Pseudomonas aeruginosa Putative RND efflux membrane fusion protein (PA14_01940)

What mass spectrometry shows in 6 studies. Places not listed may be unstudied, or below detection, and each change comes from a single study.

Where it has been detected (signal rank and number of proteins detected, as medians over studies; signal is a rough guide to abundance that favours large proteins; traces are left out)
- cultured cells [no. 1100 of 2700 (5 studies, 850 to 1800)]

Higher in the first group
- Pseudomonas aeruginosa PA14 liquid cultures | 10 h vs 1 h of growth | 1.6x (n=4)

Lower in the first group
- Pseudomonas aeruginosa UCBPP-PA14 cells in MOPS minimal medium | nutrient-replete growth vs 48 h nitrogen starvation | 2.6x (n=4)